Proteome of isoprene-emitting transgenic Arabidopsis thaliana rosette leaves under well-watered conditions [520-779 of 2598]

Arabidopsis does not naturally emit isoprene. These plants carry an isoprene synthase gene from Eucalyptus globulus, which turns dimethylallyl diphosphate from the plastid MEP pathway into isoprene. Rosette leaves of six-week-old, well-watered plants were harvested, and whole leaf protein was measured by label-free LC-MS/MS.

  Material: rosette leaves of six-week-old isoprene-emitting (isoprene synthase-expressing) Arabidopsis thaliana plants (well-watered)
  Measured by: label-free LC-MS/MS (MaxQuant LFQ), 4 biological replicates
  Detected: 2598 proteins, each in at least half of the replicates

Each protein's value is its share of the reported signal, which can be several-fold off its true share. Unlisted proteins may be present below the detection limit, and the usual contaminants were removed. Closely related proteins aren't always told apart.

SCPL35 (Serine carboxypeptidase-like 35): 0.025%; RPL22C (Large ribosomal subunit protein eL22y): 0.025%; AT3G53990.1: 0.025%; At4g18810 (NAD(P)-binding Rossmann-fold superfamily protein): 0.025%; CCD1 (Carotenoid 9,10(9',10')-cleavage dioxygenase 1): 0.025%; MSD1 (Superoxide dismutase [Mn] 1, mitochondrial): 0.025%; DIM (Delta(24)-sterol reductase): 0.025%; RABH1B (Ras-related protein RABH1b): 0.025%; CYP37 (Peptidyl-prolyl cis-trans isomerase CYP37, chloroplastic): 0.025%; DSP4 (Phosphoglucan phosphatase DSP4, chloroplastic): 0.025%; SDH (Sorbitol dehydrogenase): 0.024%; At1g24360 (3-oxoacyl-[acyl-carrier-protein] reductase, chloroplastic): 0.024%; RPS20A (Small ribosomal subunit protein uS10z/uS10x): 0.024%; AAE3 (Oxalate--CoA ligase): 0.024%; PAD1 (Proteasome subunit alpha type-7-A): 0.024%; PRF2 (Profilin-2): 0.024%; ATPC (ATP synthase subunit gamma, mitochondrial): 0.024%; RPL32A (Large ribosomal subunit protein eL32z): 0.024%; At1g14810 (Semialdehyde dehydrogenase family protein): 0.024%; PKP1 (Plastidial pyruvate kinase 1, chloroplastic): 0.024%; FKBP16-4 (Peptidyl-prolyl cis-trans isomerase FKBP16-4, chloroplastic): 0.024%.
IMPA2 (Importin subunit alpha-2): 0.024%; RPS17 (Small ribosomal subunit protein uS17c): 0.024%; ndhH (NAD(P)H-quinone oxidoreductase subunit H, chloroplastic): 0.024%; HIR3 (Hypersensitive-induced response protein 3): 0.023%; RABE1C (Ras-related protein RABE1c): 0.023%; GRF2 (14-3-3-like protein GF14 omega): 0.023%; At3g08740 (Elongation factor P (EF-P) family protein): 0.023%; TS1 (Threonine synthase 1, chloroplastic): 0.023%; PPOX1 (Protoporphyrinogen oxidase 1, chloroplastic): 0.023%; GPX1 (Phospholipid hydroperoxide glutathione peroxidase 1, chloroplastic): 0.023%; JAL35 (Jacalin-related lectin 35): 0.023%; APA1 (Aspartic proteinase A1): 0.023%; At3g52300 (ATP synthase subunit d, mitochondrial): 0.023%; AT1G15140.1: 0.023%; NAD-ME2 (NAD-dependent malic enzyme 2, mitochondrial): 0.023%; GSH1 (Glutamate--cysteine ligase, chloroplastic): 0.023%; LHCA1 (Chlorophyll a-b binding protein 6, chloroplastic): 0.023%; HEME1 (Uroporphyrinogen decarboxylase 1, chloroplastic): 0.023%; ADF3 (Actin-depolymerizing factor 3): 0.023%; At3g24170 (Glutathione reductase, cytosolic): 0.023%; PER12 (Peroxidase 12): 0.023%.
RPN1A (26S proteasome non-ATPase regulatory subunit 2 homolog A): 0.023%; CYFBP (Fructose-1,6-bisphosphatase, cytosolic): 0.023%; FUM1 (Fumarate hydratase 1, mitochondrial): 0.023%; PBA1 (Proteasome subunit beta type-6): 0.023%; At2g20360 (NADH dehydrogenase [ubiquinone] 1 alpha subcomplex subunit 9, mitochondrial): 0.023%; FKBP16-3 (Peptidyl-prolyl cis-trans isomerase FKBP16-3, chloroplastic): 0.022%; PLC2 (Phosphoinositide phospholipase C 2): 0.022%; RPS7C (Small ribosomal subunit protein eS7x): 0.022%; GGAT2 (Glutamate--glyoxylate aminotransferase 2): 0.022%; GDH3 (Glycine cleavage system H protein 3, mitochondrial): 0.022%; ERD7 (Protein EARLY-RESPONSIVE TO DEHYDRATION 7, chloroplastic): 0.022%; At2g42690 (Phospholipase A1-IIdelta): 0.022%; RPS17C/RPS17B/RPS17D/… (Small ribosomal subunit protein eS17x): 0.022%; DXR (1-deoxy-D-xylulose 5-phosphate reductoisomerase, chloroplastic): 0.022%; MFP1 (MAR-binding filament-like protein 1): 0.022%; At4g38220 (N-acyl-aliphatic-L-amino acid amidohydrolase): 0.022%; DEGP1 (Protease Do-like 1, chloroplastic): 0.022%; At3g28220 (AT3g28220/T19D11_3): 0.022%; CLPP4 (ATP-dependent Clp protease proteolytic subunit 4, chloroplastic): 0.022%; PSRP2 (Small ribosomal subunit protein cS22): 0.021%; At5g28840 (GDP-mannose 3,5-epimerase): 0.021%.
APXS (L-ascorbate peroxidase S, chloroplastic/mitochondrial): 0.021%; SECA1 (Protein translocase subunit SECA1, chloroplastic): 0.021%; RPL13AA (Large ribosomal subunit protein uL13z): 0.021%; RPL7C/RPL7D (Large ribosomal subunit protein uL30x): 0.021%; TSB1 (Tryptophan synthase beta chain 1, chloroplastic): 0.021%; TL17 (Thylakoid lumenal 17.4 kDa protein, chloroplastic): 0.021%; CYP19-1 (Peptidyl-prolyl cis-trans isomerase CYP19-1): 0.021%; AT5G17170.1: 0.021%; At1g04420 (Aldo/keto reducatase family protein): 0.021%; RPL35A/RPL35C (Large ribosomal subunit protein uL29z): 0.021%; At2g21870 (Probable ATP synthase 24 kDa subunit, mitochondrial): 0.021%; GRF4 (14-3-3-like protein GF14 phi): 0.021%; LYSA2 (Diaminopimelate decarboxylase 2, chloroplastic): 0.021%; CBSX3 (CBS domain-containing protein CBSX3, mitochondrial): 0.02%; VDAC3 (Mitochondrial outer membrane protein porin 3): 0.02%; YMF19 (ATP synthase protein YMF19): 0.02%; HCF173 (Protein HIGH CHLOROPHYLL FLUORESCENCE PHENOTYPE 173, chloroplastic): 0.02%; RPN5A/RPN5B (26S proteasome non-ATPase regulatory subunit 12 homolog A): 0.02%; TOC75-3 (Protein TOC75-3, chloroplastic): 0.02%; At5g66530 (glucose-6-phosphate 1-epimerase): 0.02%; BG2 (Glucan endo-1,3-beta-glucosidase, acidic isoform): 0.02%.
FKBP13 (Peptidyl-prolyl cis-trans isomerase FKBP13, chloroplastic): 0.02%; CAD9 (Probable cinnamyl alcohol dehydrogenase 9): 0.02%; SOX (Sulfite oxidase): 0.02%; PED1 (3-ketoacyl-CoA thiolase 2, peroxisomal): 0.02%; CLPR3 (ATP-dependent Clp protease proteolytic subunit-related protein 3, chloroplastic): 0.02%; HXK1 (Hexokinase-1): 0.02%; PBF1 (Proteasome subunit beta type-1): 0.02%; RPL27 (Large ribosomal subunit protein bL27c): 0.02%; PPA2/PPA4/PPA3 (Soluble inorganic pyrophosphatase 2): 0.02%; RPN7 (26S proteasome non-ATPase regulatory subunit 6 homolog): 0.02%; CCT6A (T-complex protein 1 subunit zeta 1): 0.02%; RPS16-1 (Small ribosomal subunit protein bS16cy): 0.02%; HHL1 (Protein HHL1, chloroplastic): 0.02%; ARGAH2 (Arginase 2, chloroplastic/mitochondrial): 0.02%; RPN6 (26S proteasome non-ATPase regulatory subunit 11 homolog): 0.02%; VHA-d1 (V-type proton ATPase subunit d1): 0.02%; At1g76160 (Pectinesterase, putative): 0.02%; GDH1 (Glutamate dehydrogenase 1): 0.019%; DRP2B (Dynamin-2B): 0.019%; RHM1 (Trifunctional UDP-glucose 4,6-dehydratase/UDP-4-keto-6-deoxy-D-glucose 3,5-epimerase/UDP-4-keto-L-rhamnose-reductase RHM1): 0.019%; AER (NADPH-dependent oxidoreductase 2-alkenal reductase): 0.019%.
At3g58140 (Phenylalanine--tRNA ligase, chloroplastic/mitochondrial): 0.019%; GER3 (Germin-like protein subfamily 3 member 3): 0.019%; ALDH12A1 (Delta-1-pyrroline-5-carboxylate dehydrogenase 12A1, mitochondrial): 0.019%; SBT1.4 (Subtilisin-like protease SBT1.4): 0.019%; GSA1 (Glutamate-1-semialdehyde 2,1-aminomutase 1, chloroplastic): 0.019%; TIP1-1 (Aquaporin TIP1-1): 0.019%; UGD3 (UDP-glucose 6-dehydrogenase 3): 0.019%; ISPG (4-hydroxy-3-methylbut-2-en-1-yl diphosphate synthase (ferredoxin), chloroplastic): 0.019%; DHS2 (Phospho-2-dehydro-3-deoxyheptonate aldolase 2, chloroplastic): 0.019%; THRRS (Threonine--tRNA ligase, mitochondrial 1): 0.019%; PRXIIF (Peroxiredoxin-2F, mitochondrial): 0.019%; PUMP1 (Mitochondrial uncoupling protein 1): 0.019%; At2g27680 (At2g27680/F15K20.22): 0.019%; PBD2 (Proteasome subunit beta type-2-B): 0.019%; rps15 (Small ribosomal subunit protein uS15c): 0.019%; PPD6 (PsbP domain-containing protein 6, chloroplastic): 0.019%; MPH1 (Protein MAINTENANCE OF PSII UNDER HIGH LIGHT 1): 0.019%; PGD2 (6-phosphogluconate dehydrogenase, decarboxylating 2): 0.019%; At5g11420 (BIIDXI-like protein At5g11420): 0.019%; MTHFR2 (Methylenetetrahydrofolate reductase (NADH) 2): 0.019%; ASPG1 (Protein ASPARTIC PROTEASE IN GUARD CELL 1): 0.019%.
At1g66430 (Probable fructokinase-6, chloroplastic): 0.019%; RH3 (DEAD-box ATP-dependent RNA helicase 3, chloroplastic): 0.019%; GGP1 (Gamma-glutamyl peptidase 1): 0.019%; STN7 (Serine/threonine-protein kinase STN7, chloroplastic): 0.018%; GRXC2 (Glutaredoxin-C2): 0.018%; RPL37AC/RPL37AB (Large ribosomal subunit protein eL43y): 0.018%; PIP1-1 (Aquaporin PIP1-1): 0.018%; GSTU5 (Glutathione S-transferase U5): 0.018%; CHL (Chloroplastic lipocalin): 0.018%; NMT2 (Phosphoethanolamine N-methyltransferase 2): 0.018%; At5g35170 (Adenylate kinase 5, chloroplastic): 0.018%; At5g06060 (Tropinone reductase homolog At5g06060): 0.018%; At5g11200 (RNA helicase): 0.018%; KPNB1 (Importin subunit beta-1): 0.018%; At3g61870 (Plant/protein): 0.018%; CYP18-3 (Peptidyl-prolyl cis-trans isomerase CYP18-3): 0.018%; NCL (Sodium/calcium exchanger NCL): 0.018%; PAC1 (Proteasome subunit alpha type-4-A): 0.018%; AGAL1 (Alpha-galactosidase 1): 0.018%; GASA1 (Gibberellin-regulated protein 1): 0.018%; RPT2A/RPT2B (26S proteasome regulatory subunit 4 homolog A): 0.018%.
RPS12A (Small ribosomal subunit protein eS12z): 0.018%; RPS2B/RPS2A/RPS2D (Small ribosomal subunit protein uS5y/uS5u/uS5v): 0.018%; XYLA (Xylose isomerase): 0.018%; At1g09620 (Leucine--tRNA ligase, cytoplasmic): 0.018%; RBG8 (Glycine-rich RNA-binding protein 8): 0.018%; LEA14 (Probable desiccation-related protein LEA14): 0.018%; RABC1 (Ras-related protein RABC1): 0.018%; AKR2A (Ankyrin repeat domain-containing protein 2A): 0.017%; DHAD (Dihydroxy-acid dehydratase, chloroplastic): 0.017%; RPL35AB/RPL35AA (Large ribosomal subunit protein eL33z): 0.017%; GRF8 (14-3-3-like protein G-BOX factor 14 kappa): 0.017%; PNSB1 (Photosynthetic NDH subunit of subcomplex B 1, chloroplastic): 0.017%; RPS9 (Small ribosomal subunit protein uS9c): 0.017%, detected in 3 of 4; CYTB5-D (Cytochrome B5 isoform D): 0.017%; PP2AA1 (Serine/threonine-protein phosphatase 2A 65 kDa regulatory subunit A alpha isoform): 0.017%; RPS24A (Small ribosomal subunit protein eS24z): 0.017%; DBP (Remorin): 0.017%; PNSL5 (Photosynthetic NDH subunit of lumenal location 5, chloroplastic): 0.017%; At4g10300 ((S)-ureidoglycine aminohydrolase cupin domain-containing protein): 0.017%; PAG1 (Proteasome subunit alpha type-3): 0.017%; RPS3AB (Small ribosomal subunit protein eS1y): 0.017%.
At5g08530 (NADH dehydrogenase [ubiquinone] flavoprotein 1, mitochondrial): 0.017%; PAF1 (Proteasome subunit alpha type-1-A): 0.017%; PEX11D (Peroxisomal membrane protein 11D): 0.017%; PMM (Phosphomannomutase): 0.017%; At2g21250 (NAD(P)-linked oxidoreductase superfamily protein): 0.017%; AIM1 (Peroxisomal fatty acid beta-oxidation multifunctional protein AIM1): 0.017%; CCT8 (T-complex protein 1 subunit theta): 0.017%; RABA1C (Ras-related protein RABA1c): 0.017%; UGT88A1 (UDP-glycosyltransferase 88A1): 0.017%; VDAC2 (Mitochondrial outer membrane protein porin 2): 0.017%; SPP2 (Probable sucrose-phosphatase 2): 0.017%; RPP2B (Large ribosomal subunit protein P2y): 0.017%; DEGP2 (Protease Do-like 2, chloroplastic): 0.017%; GLYR1 (Glyoxylate/succinic semialdehyde reductase 1): 0.016%; AHA11/AHA4 (ATPase 11, plasma membrane-type): 0.016%; SEC31B (Protein transport protein SEC31 homolog B): 0.016%; SAHH2 (Adenosylhomocysteinase 2): 0.016%; CCT3 (T-complex protein 1 subunit gamma): 0.016%; HPR2 (Glyoxylate/hydroxypyruvate reductase A HPR2): 0.016%; TIF3B1 (Eukaryotic translation initiation factor 3 subunit B): 0.016%; PGIC (Glucose-6-phosphate isomerase, cytosolic): 0.016%.
FQR1/At4g27270 (NAD(P)H dehydrogenase (quinone) FQR1): 0.016%; EXPA6 (Expansin-A6): 0.016%; At3g17020 (AT3g17020/K14A17_14): 0.016%; RPS24B (Small ribosomal subunit protein eS24y): 0.016%; SKU5 (Monocopper oxidase-like protein SKU5): 0.016%; SFR2 (Galactolipid galactosyltransferase SFR2, chloroplastic): 0.016%; PAE11 (Pectin acetylesterase 11): 0.016%; VIPP1 (Membrane-associated protein VIPP1, chloroplastic): 0.016%; VSR4 (Vacuolar-sorting receptor 4): 0.016%; RTNLB1 (Reticulon-like protein B1): 0.016%; DHQS (3-dehydroquinate synthase, chloroplastic): 0.016%; AT5G37360.1: 0.016%; AT1G17100.1: 0.015%; CBR1 (NADH--cytochrome b5 reductase 1): 0.015%; AT5G03880.1: 0.015%; EMB1027 (Arginine--tRNA ligase, chloroplastic/mitochondrial): 0.015%; At1g58270 (Expressed protein): 0.015%; ACA8 (Calcium-transporting ATPase 8, plasma membrane-type): 0.015%; RPT3 (26S proteasome regulatory subunit 6B homolog): 0.015%; At3g13860 (Chaperonin CPN60-like 2, mitochondrial): 0.015%; PAP13 (Probable plastid-lipid-associated protein 13, chloroplastic): 0.015%.
ACLA-3 (ATP-citrate synthase alpha chain protein 3): 0.015%; TUBB5/TUBB1 (Tubulin beta-5 chain): 0.015%; APT1 (Adenine phosphoribosyltransferase 1, chloroplastic): 0.015%; At5g27470 (Serine--tRNA ligase, cytoplasmic): 0.015%; PAP26 (Bifunctional purple acid phosphatase 26): 0.015%; PAB2/PAB1 (Proteasome subunit alpha type-2-B): 0.015%; RPT1A (26S proteasome regulatory subunit 7 homolog A): 0.015%; At1g12230 (transaldolase): 0.015%; CLPP6 (ATP-dependent Clp protease proteolytic subunit 6, chloroplastic): 0.015%; At1g04170 (protein-synthesizing GTPase): 0.015%; MLP423 (MLP-like protein 423): 0.015%; At4g39970 (Haloacid dehalogenase-like hydrolase domain-containing protein At4g39970): 0.015%; IBI1 (Aspartate--tRNA ligase 2, cytoplasmic): 0.015%; CYTB5-E (Cytochrome b5 isoform E): 0.015%; PAA2 (Proteasome subunit alpha type-6-B): 0.015%; ASNAP2 (Alpha-soluble NSF attachment protein 2): 0.015%; At3g62120 (Proline--tRNA ligase, cytoplasmic): 0.015%; SUS1 (Sucrose synthase 1): 0.015%; accD (Acetyl-coenzyme A carboxylase carboxyl transferase subunit beta, chloroplastic): 0.015%; At5g10160 (3-hydroxyacyl-[acyl-carrier-protein] dehydratase): 0.015%; RPS10B (Small ribosomal subunit protein eS10y): 0.015%.
SPDSYN2 (Spermidine synthase 2): 0.015%; AT5G19820.1: 0.015%; SYNC1 (Asparagine--tRNA ligase, cytoplasmic 1): 0.015%; KEA1 (K(+) efflux antiporter 1, chloroplastic): 0.015%; RPL6A (Large ribosomal subunit protein eL6z): 0.015%; PGM2 (Probable 2,3-bisphosphoglycerate-independent phosphoglycerate mutase 2): 0.015%; RPS11C (Small ribosomal subunit protein uS17x): 0.015%; AGAL3 (Alpha-galactosidase 3): 0.015%; PSAT1 (Phosphoserine aminotransferase 1, chloroplastic): 0.014%; At3g47070 (Uncharacterized protein At3g47070): 0.014%; At3g61260 (Uncharacterized protein At3g61260): 0.014%; GSH2 (Glutathione synthetase, chloroplastic): 0.014%; UCR1-1/UCR1-2 (Cytochrome b-c1 complex subunit Rieske-1, mitochondrial): 0.014%; AT1G03230.1: 0.014%; ALDH10A8 (Aminoaldehyde dehydrogenase ALDH10A8, chloroplastic): 0.014%; G6PD1 (Glucose-6-phosphate 1-dehydrogenase 1, chloroplastic): 0.014%; rps11 (Small ribosomal subunit protein uS11c): 0.014%; CYC1-1 (Cytochrome c1 1, heme protein, mitochondrial): 0.014%; clpP1 (Chloroplastic ATP-dependent Clp protease proteolytic subunit 1): 0.014%; At5g52840 (Probable NADH dehydrogenase [ubiquinone] 1 alpha subcomplex subunit 5, mitochondrial): 0.014%; OST48 (Dolichyl-diphosphooligosaccharide--protein glycosyltransferase 48 kDa subunit): 0.014%.
AIP1-2 (Actin-interacting protein 1-2): 0.014%; ALEU (Thiol protease aleurain): 0.014%; ATJ3 (Chaperone protein dnaJ 3): 0.014%; GC1 (Epimerase family protein SDR39U1 homolog, chloroplastic): 0.014%; At2g19940 (Probable N-acetyl-gamma-glutamyl-phosphate reductase, chloroplastic): 0.014%; ACS (Acetyl-coenzyme A synthetase, chloroplastic/glyoxysomal): 0.014%; TMN9 (Transmembrane 9 superfamily member 9): 0.014%; At3g11930 (UspA domain-containing protein): 0.014%.